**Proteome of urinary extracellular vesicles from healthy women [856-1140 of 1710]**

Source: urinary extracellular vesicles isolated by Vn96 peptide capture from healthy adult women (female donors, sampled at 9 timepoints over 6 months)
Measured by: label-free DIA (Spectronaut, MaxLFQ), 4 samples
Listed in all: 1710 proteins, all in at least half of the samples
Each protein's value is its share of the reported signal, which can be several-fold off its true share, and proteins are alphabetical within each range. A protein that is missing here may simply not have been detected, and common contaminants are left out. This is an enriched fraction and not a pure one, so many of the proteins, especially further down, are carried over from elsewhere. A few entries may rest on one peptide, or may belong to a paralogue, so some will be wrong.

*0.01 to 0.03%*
A4GALT (Lactosylceramide 4-alpha-galactosyltransferase) [Q9NPC4]: usual location: Golgi; AARS1 (Alanine--tRNA ligase, cytoplasmic) [P49588]: usual location: cytoplasm and nucleus; ABI1 (Abl interactor 1) [Q8IZP0]: usual location: cytoplasm and nucleus; ABI3BP (Target of Nesh-SH3) [Q7Z7G0]: usual location: secreted; ACAN (Aggrecan core protein) [P16112]: usual location: secreted and extracellular space; ACAT1 (Acetyl-CoA acetyltransferase, mitochondrial) [P24752]: usual location: mitochondrion; ACE2 (Angiotensin-converting enzyme 2) [Q9BYF1]: usual location: secreted and cell membrane; ACP1 (Low molecular weight phosphotyrosine protein phosphatase) [P24666]: usual location: cytoplasm; ACSM2B (Acyl-coenzyme A synthetase ACSM2B, mitochondrial) [Q68CK6]: usual location: mitochondrion; ACTN4 (Alpha-actinin-4) [O43707]: usual location: nucleus and cytoplasm.
ADAM10 (Disintegrin and metalloproteinase domain-containing protein 10) [O14672]: usual location: cell membrane and Golgi; ADGRF5 (Adhesion G protein-coupled receptor F5) [Q8IZF2]: usual location: cell membrane; ADH6 (Alcohol dehydrogenase 6) [P28332]: usual location: cytoplasm; AK1 (Adenylate kinase isoenzyme 1) [P00568]: usual location: cytoplasm; AKR7A2 (Aflatoxin B1 aldehyde reductase member 2) [O43488]: usual location: mitochondrion and Golgi; AKR7A3 (Aldo-keto reductase family 7 member A3) [O95154]: usual location: cytoplasm; ALAD (Delta-aminolevulinic acid dehydratase) [P13716]: usual location: cytoplasm and cytosol; ALDH3B1 (Aldehyde dehydrogenase family 3 member B1) [P43353]: usual location: cell membrane; ALDH8A1 (2-aminomuconic semialdehyde dehydrogenase) [Q9H2A2]: usual location: cytoplasm; AMIGO2 (Amphoterin-induced protein 2) [Q86SJ2]: usual location: cell membrane and nucleus.
ANGPTL1 (Angiopoietin-related protein 1) [O95841]: usual location: secreted; ANXA6 (Annexin A6) [P08133]: usual location: cytoplasm and melanosome; ANXA7 (Annexin A7) [P20073]; APCS (Serum amyloid P-component) [P02743]: usual location: secreted; APOA2 (Apolipoprotein A-II) [P02652]: usual location: secreted; APOH (Beta-2-glycoprotein 1) [P02749]: usual location: secreted; APOL1 (Apolipoprotein L1) [O14791]: usual location: secreted; APPL1 (DCC-interacting protein 13-alpha) [Q9UKG1]: usual location: early endosome membrane and nucleus; ARHGAP1 (Rho GTPase-activating protein 1) [Q07960]: usual location: cytoplasm; ARHGEF10L (Rho guanine nucleotide exchange factor 10-like protein) [Q9HCE6]: usual location: cytoplasm.
ARPC1A (Actin-related protein 2/3 complex subunit 1A) [Q92747]: usual location: cytoplasm and cytoskeleton; ARSA (Arylsulfatase A) [P15289]: usual location: endoplasmic reticulum and lysosome; ASPA (Aspartoacylase) [P45381]: usual location: cytoplasm and nucleus; ATIC (Bifunctional purine biosynthesis protein ATIC) [P31939]: usual location: cytoplasm and cytosol; ATP5PB (ATP synthase peripheral stalk subunit b, mitochondrial) [P24539]: usual location: mitochondrion; ATP6V0A1 (V-type proton ATPase 116 kDa subunit a 1) [Q93050]: usual location: cytoplasmic vesicle and clathrin-coated vesicle membrane; ATP6V0D2 (V-type proton ATPase subunit d 2) [Q8N8Y2]; ATP6V1C2 (V-type proton ATPase subunit C 2) [Q8NEY4]; ATP6V1G1 (V-type proton ATPase subunit G 1) [O75348]: usual location: apical cell membrane; B3GALNT1 (UDP-GalNAc:beta-1,3-N-acetylgalactosaminyltransferase 1) [O75752]: usual location: Golgi.
B3GNT3 (N-acetyllactosaminide beta-1,3-N-acetylglucosaminyltransferase 3) [Q9Y2A9]: usual location: Golgi; BCAM (Basal cell adhesion molecule) [P50895]: usual location: cell membrane; BPIFB1 (BPI fold-containing family B member 1) [Q8TDL5]: usual location: secreted; BPIFB2 (BPI fold-containing family B member 2) [Q8N4F0]: usual location: secreted; BPNT1 (3'(2'),5'-bisphosphate nucleotidase 1) [O95861]; BRK1 (Protein BRICK1) [Q8WUW1]: usual location: cytoplasm and cytoskeleton; C1S (Complement C1s subcomponent) [P09871]: usual location: secreted and cell surface; CA14 (Carbonic anhydrase 14) [Q9ULX7]: usual location: membrane; CADM4 (Cell adhesion molecule 4) [Q8NFZ8]: usual location: membrane; CAND1 (Cullin-associated NEDD8-dissociated protein 1) [Q86VP6]: usual location: cytoplasm and nucleus.
CAP1 (Adenylyl cyclase-associated protein 1) [Q01518]: usual location: cell membrane; CAPG (Macrophage-capping protein) [P40121]: usual location: nucleus and cytoplasm; CAPZA1 (F-actin-capping protein subunit alpha-1) [P52907]: usual location: cytoplasm and cytoskeleton; CD2AP (CD2-associated protein) [Q9Y5K6]: usual location: cytoplasm and cytoskeleton; CDH1 (Cadherin-1) [P12830]: usual location: cell junction and adherens junction; CDH6 (Cadherin-6) [P55285]: usual location: cell membrane; CDHR2 (Cadherin-related family member 2) [Q9BYE9]: usual location: apical cell membrane and cell projection; CFI (Complement factor I) [P05156]: usual location: secreted and extracellular space; CHL1 (Neural cell adhesion molecule L1-like protein) [O00533]: usual location: cell membrane and secreted; CLTC (Clathrin heavy chain 1) [Q00610]: usual location: cytoplasmic vesicle membrane and membrane.
CMPK1 (UMP-CMP kinase) [P30085]: usual location: nucleus and cytoplasm; CNTN1 (Contactin-1) [Q12860]: usual location: cell membrane; COPB2 (Coatomer subunit beta') [P35606]: usual location: cytoplasm and cytosol; COPS8 (COP9 signalosome complex subunit 8) [Q99627]: usual location: cytoplasm and nucleus; COTL1 (Coactosin-like protein) [Q14019]: usual location: cytoplasm and cytoskeleton; CPNE8 (Copine-8) [Q86YQ8]; CPXM2 (Inactive carboxypeptidase-like protein X2) [Q8N436]: usual location: secreted; CTH (Cystathionine gamma-lyase) [P32929]: usual location: cytoplasm; CTNNA1 (Catenin alpha-1) [P35221]: usual location: cytoplasm and cytoskeleton; CUL1 (Cullin-1) [Q13616].
CXCL12 (Stromal cell-derived factor 1) [P48061]: usual location: secreted; CYRIB (CYFIP-related Rac1 interactor B) [Q9NUQ9]: usual location: membrane and mitochondrion; CZIB (CXXC motif containing zinc binding protein) [Q9NWV4]; DAG1 (Dystroglycan 1) [Q14118]: usual location: secreted and extracellular space; DCTN3 (Dynactin subunit 3) [O75935]: usual location: cytoplasm and cytoskeleton; DDB1 (DNA damage-binding protein 1) [Q16531]: usual location: cytoplasm and nucleus; DNAJA2 (DnaJ homolog subfamily A member 2) [O60884]: usual location: membrane; DNM2 (Dynamin-2) [P50570]: usual location: cytoplasm and cytoskeleton; DST (Dystonin) [Q03001]: usual location: cytoplasm and cytoskeleton; DUSP3 (Dual specificity protein phosphatase 3) [P51452]: usual location: nucleus and cytoplasm.
ECM1 (Extracellular matrix protein 1) [Q16610]: usual location: secreted and extracellular space; EEF1G (Elongation factor 1-gamma) [P26641]; EFEMP2 (EGF-containing fibulin-like extracellular matrix protein 2) [O95967]: usual location: secreted and extracellular space; EIF3K (Eukaryotic translation initiation factor 3 subunit K) [Q9UBQ5]: usual location: nucleus and cytoplasm; EIF4A1 (Eukaryotic initiation factor 4A-I) [P60842]: usual location: cytoplasm and perinuclear region; EIF4A2 (Eukaryotic initiation factor 4A-II) [Q14240]; ELFN1 (Protein ELFN1) [P0C7U0]: usual location: membrane and cell projection; EPCAM (Epithelial cell adhesion molecule) [P16422]: usual location: lateral cell membrane and cell junction; EPDR1 (Mammalian ependymin-related protein 1) [Q9UM22]: usual location: lysosome and secreted; EPHB4 (Ephrin type-B receptor 4) [P54760]: usual location: cell membrane.
EPHB6 (Ephrin type-B receptor 6) [O15197]: usual location: membrane and secreted; EPHX1 (Epoxide hydrolase 1) [P07099]: usual location: microsome membrane and endoplasmic reticulum; ERO1A (ERO1-like protein alpha) [Q96HE7]: usual location: endoplasmic reticulum and Golgi; ESD (S-formylglutathione hydrolase) [P10768]: usual location: cytoplasm and cytoplasmic vesicle; FAM3C (Protein FAM3C) [Q92520]: usual location: secreted and cytoplasmic vesicle; FGF9 (Fibroblast growth factor 9) [P31371]: usual location: secreted; FGG (Fibrinogen gamma chain) [P02679]: usual location: secreted; FGGY (FGGY carbohydrate kinase domain-containing protein) [Q96C11]; FUT6 (4-galactosyl-N-acetylglucosaminide 3-alpha-L-fucosyltransferase FUT6) [P51993]: usual location: Golgi and secreted; FXYD2 (Sodium/potassium-transporting ATPase subunit gamma) [P54710]: usual location: membrane.
GALM (Galactose mutarotase) [Q96C23]: usual location: cytoplasm; GALNS (N-acetylgalactosamine-6-sulfatase) [P34059]: usual location: lysosome; GALNT16 (Polypeptide N-acetylgalactosaminyltransferase 16) [Q8N428]: usual location: Golgi; GALNT2 (Polypeptide N-acetylgalactosaminyltransferase 2) [Q10471]: usual location: Golgi and secreted; GAS1 (Growth arrest-specific protein 1) [P54826]: usual location: cell membrane; GATD1 (Glutamine amidotransferase-like class 1 domain-containing protein 1) [Q8NB37]: usual location: secreted and early endosome; GATM (Glycine amidinotransferase, mitochondrial) [P50440]: usual location: mitochondrion and cytoplasm; GCNT2 (N-acetyllactosaminide beta-1,6-N-acetylglucosaminyl-transferase) [Q8N0V5]: usual location: Golgi; GDI1 (Rab GDP dissociation inhibitor alpha) [P31150]: usual location: cytoplasm and Golgi; GFUS (GDP-L-fucose synthase) [Q13630].
GGACT (Gamma-glutamylaminecyclotransferase) [Q9BVM4]; GIPC1 (PDZ domain-containing protein GIPC1) [O14908]: usual location: cytoplasm and membrane; GK2 (Glycerol kinase 2) [Q14410]: usual location: mitochondrion and cytoplasm; GLG1 (Golgi apparatus protein 1) [Q92896]: usual location: Golgi and cytoplasm; GLO1 (Lactoylglutathione lyase) [Q04760]; GOLGA7 (Golgin subfamily A member 7) [Q7Z5G4]: usual location: Golgi; GP2 (Pancreatic secretory granule membrane major glycoprotein GP2) [P55259]: usual location: zymogen granule membrane and secreted; GPLD1 (Phosphatidylinositol-glycan-specific phospholipase D) [P80108]: usual location: secreted; GPM6B (Neuronal membrane glycoprotein M6-b) [Q13491]: usual location: cell membrane; GPR180 (Integral membrane protein GPR180) [Q86V85]: usual location: membrane.
GRN (Progranulin) [P28799]: usual location: secreted and lysosome; HADHB (Trifunctional enzyme subunit beta, mitochondrial) [P55084]: usual location: mitochondrion and endoplasmic reticulum; HAGH (Hydroxyacylglutathione hydrolase, mitochondrial) [Q16775]: usual location: mitochondrion and cytoplasm; HGS (Hepatocyte growth factor-regulated tyrosine kinase substrate) [O14964]: usual location: cytoplasm and early endosome membrane; HIBCH (3-hydroxyisobutyryl-CoA hydrolase, mitochondrial) [Q6NVY1]: usual location: mitochondrion; HINT3 (Adenosine 5'-monophosphoramidase HINT3) [Q9NQE9]: usual location: cytoplasm and nucleus; HK3 (Hexokinase-3) [P52790]; HLA-A (HLA class I histocompatibility antigen, A alpha chain) [P04439]: usual location: cell membrane and endoplasmic reticulum; HMCN1 (Hemicentin-1) [Q96RW7]: usual location: secreted and extracellular space; HNMT (Histamine N-methyltransferase) [P50135]: usual location: cytoplasm.
HPN (Serine protease hepsin) [P05981]: usual location: cell membrane and apical cell membrane; HS6ST2 (Heparan-sulfate 6-O-sulfotransferase 2) [Q96MM7]: usual location: membrane; HSPA4 (Heat shock 70 kDa protein 4) [P34932]: usual location: cytoplasm; HSPD1 (60 kDa heat shock protein, mitochondrial) [P10809]: usual location: mitochondrion; IFI30 (Gamma-interferon-inducible lysosomal thiol reductase) [P13284]: usual location: secreted and lysosome; IGKV1-6 (Immunoglobulin kappa variable 1-6) [A0A0C4DH72]: usual location: secreted and cell membrane; IGKV4-1 (Immunoglobulin kappa variable 4-1) [P06312]: usual location: secreted and cell membrane; IGLV3-9 (Immunoglobulin lambda variable 3-9) [A0A075B6K5]: usual location: secreted and cell membrane; INPP5E (Phosphatidylinositol polyphosphate 5-phosphatase type IV) [Q9NRR6]: usual location: cytoplasm and cytoskeleton; IQGAP1 (Ras GTPase-activating-like protein IQGAP1) [P46940]: usual location: cell membrane and nucleus.
ISOC1 (Isochorismatase domain-containing protein 1) [Q96CN7]; LGI2 (Leucine-rich repeat LGI family member 2) [Q8N0V4]: usual location: secreted; LYN (Tyrosine-protein kinase Lyn) [P07948]: usual location: cell membrane and nucleus; LYPLAL1 (Lysophospholipase-like protein 1) [Q5VWZ2]: usual location: cytoplasm and cytosol; MADCAM1 (Mucosal addressin cell adhesion molecule 1) [Q13477]: usual location: membrane; MAN2A1 (Alpha-mannosidase 2) [Q16706]: usual location: Golgi; MAN2A2 (Alpha-mannosidase 2x) [P49641]: usual location: Golgi; MAN2B1 (Lysosomal alpha-mannosidase) [O00754]: usual location: lysosome; MAPK1 (Mitogen-activated protein kinase 1) [P28482]: usual location: cytoplasm and cytoskeleton; MAPK3 (Mitogen-activated protein kinase 3) [P27361]: usual location: cytoplasm and nucleus.
MAT2A (S-adenosylmethionine synthase isoform type-2) [P31153]; MFGE8 (Lactadherin) [Q08431]: usual location: membrane and secreted; MGAT1 (Alpha-1,3-mannosyl-glycoprotein 2-beta-N-acetylglucosaminyltransferase) [P26572]: usual location: Golgi and cytoplasm; MGAT5 (Alpha-1,6-mannosylglycoprotein 6-beta-N-acetylglucosaminyltransferase A) [Q09328]: usual location: Golgi and secreted; MSRA (Mitochondrial peptide methionine sulfoxide reductase) [Q9UJ68]: usual location: mitochondrion and cytoplasm; MUC5B (Mucin-5B) [Q9HC84]: usual location: secreted; MVB12B (Multivesicular body subunit 12B) [Q9H7P6]: usual location: endosome and late endosome membrane; MYOC (Myocilin) [Q99972]: usual location: secreted and Golgi; NAGK (N-acetyl-D-glucosamine kinase) [Q9UJ70]; NAMPT (Nicotinamide phosphoribosyltransferase) [P43490]: usual location: nucleus and cytoplasm.
NCSTN (Nicastrin) [Q92542]: usual location: membrane and cytoplasmic vesicle membrane; NDRG1 (Protein NDRG1) [Q92597]: usual location: cytoplasm and cytosol; NID2 (Nidogen-2) [Q14112]: usual location: secreted and extracellular space; NPC1 (NPC intracellular cholesterol transporter 1) [O15118]: usual location: late endosome membrane and lysosome; NPC2 (NPC intracellular cholesterol transporter 2) [P61916]: usual location: secreted and endoplasmic reticulum; NRXN3 (Neurexin-3-beta) [Q9HDB5]: usual location: presynaptic cell membrane; ORM2 (Alpha-1-acid glycoprotein 2) [P19652]: usual location: secreted; OTUB1 (Ubiquitin thioesterase OTUB1) [Q96FW1]: usual location: cytoplasm; P4HB (Protein disulfide-isomerase) [P07237]: usual location: endoplasmic reticulum and melanosome; PACSIN2 (Protein kinase C and casein kinase substrate in neurons protein 2) [Q9UNF0]: usual location: cytoplasm and cytoskeleton.
PAH (Phenylalanine-4-hydroxylase) [P00439]; PAICS (Bifunctional phosphoribosylaminoimidazole carboxylase/phosphoribosylaminoimidazole succinocarboxamide synthetase) [P22234]; PAK2 (Serine/threonine-protein kinase PAK 2) [Q13177]: usual location: cytoplasm and nucleus; PALS1 (Protein PALS1) [Q8N3R9]: usual location: Golgi and cell membrane; PAM (Peptidyl-glycine alpha-amidating monooxygenase) [P19021]: usual location: cytoplasmic vesicle and secretory vesicle membrane; PDE8A (High affinity cAMP-specific and IBMX-insensitive 3',5'-cyclic phosphodiesterase 8A) [O60658]; PDGFC (Platelet-derived growth factor C) [Q9NRA1]: usual location: cytoplasm and cytosol; PDGFRB (Platelet-derived growth factor receptor beta) [P09619]: usual location: cell membrane and cytoplasmic vesicle; PDIA3 (Protein disulfide-isomerase A3) [P30101]: usual location: endoplasmic reticulum and melanosome; PDXK (Pyridoxal kinase) [O00764]: usual location: cytoplasm and cytosol.
PELI2 (E3 ubiquitin-protein ligase pellino homolog 2) [Q9HAT8]; PEPD (Xaa-Pro dipeptidase) [P12955]; PFKL (ATP-dependent 6-phosphofructokinase, liver type) [P17858]: usual location: cytoplasm; PFN2 (Profilin-2) [P35080]: usual location: cytoplasm and cytoskeleton; PGP (Glycerol-3-phosphate phosphatase) [A6NDG6]; PKD2 (Polycystin-2) [Q13563]: usual location: cell projection and cilium membrane; PLCD1 (1-phosphatidylinositol 4,5-bisphosphate phosphodiesterase delta-1) [P51178]; PLCG2 (1-phosphatidylinositol 4,5-bisphosphate phosphodiesterase gamma-2) [P16885]: usual location: membrane raft; PLIN3 (Perilipin-3) [O60664]: usual location: lipid droplet and endosome membrane; PLS3 (Plastin-3) [P13797]: usual location: cytoplasm.
PLSCR3 (Phospholipid scramblase 3) [Q9NRY6]: usual location: mitochondrion and nucleus; PLSCR4 (Phospholipid scramblase 4) [Q9NRQ2]: usual location: cell membrane and nucleus; PNMA3 (Paraneoplastic antigen Ma3) [Q9UL41]: usual location: nucleus and nucleolus; POMGNT1 (Protein O-linked-mannose beta-1,2-N-acetylglucosaminyltransferase 1) [Q8WZA1]: usual location: Golgi; PPL (Periplakin) [O60437]: usual location: cell junction and desmosome; PPM1A (Protein phosphatase 1A) [P35813]: usual location: nucleus and cytoplasm; PPP1R21 (Protein phosphatase 1 regulatory subunit 21) [Q6ZMI0]: usual location: early endosome; PROS1 (Vitamin K-dependent protein S) [P07225]: usual location: secreted; PRSS23 (Serine protease 23) [O95084]: usual location: secreted; PSAT1 (Phosphoserine aminotransferase) [Q9Y617].
PSMA1 (Proteasome subunit alpha type-1) [P25786]: usual location: cytoplasm and nucleus; PSMA4 (Proteasome subunit alpha type-4) [P25789]: usual location: cytoplasm and nucleus; PSMA5 (Proteasome subunit alpha type-5) [P28066]: usual location: cytoplasm and nucleus; PSMA7 (Proteasome subunit alpha type-7) [O14818]: usual location: cytoplasm and nucleus; PSMB2 (Proteasome subunit beta type-2) [P49721]: usual location: cytoplasm and nucleus; PSMB6 (Proteasome subunit beta type-6) [P28072]: usual location: cytoplasm and nucleus; PSMD14 (26S proteasome non-ATPase regulatory subunit 14) [O00487]; PTPA (Serine/threonine-protein phosphatase 2A activator) [Q15257]: usual location: cytoplasm and nucleus; PTPRS (Receptor-type tyrosine-protein phosphatase S) [Q13332]: usual location: cell membrane and cell projection; PYGB (Glycogen phosphorylase, brain form) [P11216].
QDPR (Dihydropteridine reductase) [P09417]; RAB18 (Ras-related protein Rab-18) [Q9NP72]: usual location: endoplasmic reticulum and Golgi; RAB27A (Ras-related protein Rab-27A) [P51159]: usual location: membrane and melanosome; RAB29 (Ras-related protein Rab-7L1) [O14966]: usual location: cell membrane and cytoplasm; RAB3D (Ras-related protein Rab-3D) [O95716]: usual location: cell membrane; RAB4B (Ras-related protein Rab-4B) [P61018]: usual location: cell membrane and early endosome membrane; RAB5A (Ras-related protein Rab-5A) [P20339]: usual location: cell membrane and early endosome membrane; RARRES2 (Retinoic acid receptor responder protein 2) [Q99969]: usual location: secreted; RBP5 (Retinol-binding protein 5) [P82980]: usual location: cytoplasm; RHOB (Rho-related GTP-binding protein RhoB) [P62745]: usual location: late endosome membrane and cell membrane.
RHOG (Rho-related GTP-binding protein RhoG) [P84095]: usual location: cell membrane; RIDA (2-iminobutanoate/2-iminopropanoate deaminase) [P52758]: usual location: cytoplasm and nucleus; RNPEP (Aminopeptidase B) [Q9H4A4]: usual location: secreted; RPL10A (Large ribosomal subunit protein uL1) [P62906]: usual location: cytoplasm; RPLP0 (Large ribosomal subunit protein uL10) [P05388]: usual location: nucleus and cytoplasm; S100A16 (Protein S100-A16) [Q96FQ6]: usual location: nucleus and nucleolus; SCRN1 (Secernin-1) [Q12765]: usual location: cytoplasm; SCRN2 (Secernin-2) [Q96FV2]; SEMA3C (Semaphorin-3C) [Q99985]: usual location: secreted; SEMA4B (Semaphorin-4B) [Q9NPR2]: usual location: membrane.
SEPHS2 (Selenide, water dikinase 2) [Q99611]; SERPINB6 (Serpin B6) [P35237]: usual location: cytoplasm; SH3GL1 (Endophilin-A2) [Q99961]: usual location: cytoplasm and early endosome membrane; SIAE (Sialate O-acetylesterase) [Q9HAT2]: usual location: lysosome and cytoplasm; SIL1 (Nucleotide exchange factor SIL1) [Q9H173]: usual location: endoplasmic reticulum; SIRPA (Tyrosine-protein phosphatase non-receptor type substrate 1) [P78324]: usual location: membrane; SLC17A3 (Sodium-dependent phosphate transport protein 4) [O00476]: usual location: endoplasmic reticulum and cell membrane; SLC22A6 (Solute carrier family 22 member 6) [Q4U2R8]: usual location: basolateral cell membrane and basal cell membrane; SLC25A5 (ADP/ATP translocase 2) [P05141]: usual location: mitochondrion and membrane; SLC4A4 (Electrogenic sodium bicarbonate cotransporter 1) [Q9Y6R1]: usual location: basolateral cell membrane and cell membrane.
SLC6A13 (Sodium- and chloride-dependent GABA transporter 2) [Q9NSD5]: usual location: cell membrane and basolateral cell membrane; SLURP2 (Secreted Ly-6/uPAR domain-containing protein 2) [P0DP57]: usual location: secreted; SMIM24 (Small integral membrane protein 24) [O75264]: usual location: membrane; SMIM5 (Small integral membrane protein 5) [Q71RC9]: usual location: membrane; SMS (Spermine synthase) [P52788]; SNAP23 (Synaptosomal-associated protein 23) [O00161]: usual location: cell membrane and synapse; SNED1 (Sushi, nidogen and EGF-like domain-containing protein 1) [Q8TER0]: usual location: secreted and extracellular space; SNX2 (Sorting nexin-2) [O60749]: usual location: early endosome membrane and cell projection; SPAG9 (C-Jun-amino-terminal kinase-interacting protein 4) [O60271]: usual location: cytoplasm and perinuclear region; SPINT2 (Kunitz-type protease inhibitor 2) [O43291]: usual location: cell membrane and cytoplasm.
SPOCK1 (Testican-1) [Q08629]: usual location: secreted and extracellular space; SPR (Sepiapterin reductase) [P35270]: usual location: cytoplasm; STAMBP (STAM-binding protein) [O95630]: usual location: nucleus and membrane; STRADB (STE20-related kinase adapter protein beta) [Q9C0K7]: usual location: nucleus and cytoplasm; STX3 (Syntaxin-3) [Q13277]: usual location: apical cell membrane and nucleus; SVIP (Small VCP/p97-interacting protein) [Q8NHG7]: usual location: membrane and smooth endoplasmic reticulum membrane; SYNGR2 (Synaptogyrin-2) [O43760]: usual location: cytoplasmic vesicle membrane and cytoplasmic vesicle; TAOK1 (Serine/threonine-protein kinase TAO1) [Q7L7X3]: usual location: cytoplasm; TAOK3 (Serine/threonine-protein kinase TAO3) [Q9H2K8]: usual location: cytoplasm and cell membrane; TARS1 (Threonine--tRNA ligase 1, cytoplasmic) [P26639]: usual location: cytoplasm.
TBC1D10A (TBC1 domain family member 10A) [Q9BXI6]: usual location: cell projection and microvillus; TBC1D24 (TBC1 domain family member 24) [Q9ULP9]: usual location: cell membrane and cytoplasm; TCP1 (T-complex protein 1 subunit alpha) [P17987]: usual location: cytoplasm and cytosol; TFRC (Transferrin receptor protein 1) [P02786]: usual location: cell membrane and melanosome; TMEM176B (Transmembrane protein 176B) [Q3YBM2]: usual location: nucleus; TMEM63A (Mechanosensitive cation channel TMEM63A) [O94886]: usual location: lysosome and early endosome membrane; TMT1A (Thiol S-methyltransferase TMT1A) [Q9H8H3]: usual location: lipid droplet and endoplasmic reticulum; TOLLIP (Toll-interacting protein) [Q9H0E2]: usual location: cytoplasm and endosome; TSPAN1 (Tetraspanin-1) [O60635]: usual location: cell membrane and lysosome; TTC38 (Tetratricopeptide repeat protein 38) [Q5R3I4].
TXN (Thioredoxin) [P10599]: usual location: nucleus and cytoplasm; TXNL1 (Thioredoxin-like protein 1) [O43396]: usual location: cytoplasm and nucleus; UFC1 (Ubiquitin-fold modifier-conjugating enzyme 1) [Q9Y3C8]; ULBP3 (UL16-binding protein 3) [Q9BZM4]: usual location: cell membrane; UPB1 (Beta-ureidopropionase) [Q9UBR1]: usual location: cytoplasm; VAV3 (Guanine nucleotide exchange factor VAV3) [Q9UKW4]; VCL (Vinculin) [P18206]: usual location: cell membrane and cell junction; VDAC3 (Non-selective voltage-gated ion channel VDAC3) [Q9Y277]: usual location: mitochondrion and membrane; VPS36 (Vacuolar protein-sorting-associated protein 36) [Q86VN1]: usual location: cytoplasm and endosome; VPS9D1 (VPS9 domain-containing protein 1) [Q9Y2B5].
VWA1 (von Willebrand factor A domain-containing protein 1) [Q6PCB0]: usual location: secreted and extracellular space; WASF2 (Actin-binding protein WASF2) [Q9Y6W5]: usual location: cytoplasm and cytoskeleton; WASL (Actin nucleation-promoting factor WASL) [O00401]: usual location: cytoplasm and cytoskeleton; YWHAH (14-3-3 protein eta) [Q04917]; YWHAQ (14-3-3 protein theta) [P27348]: usual location: cytoplasm.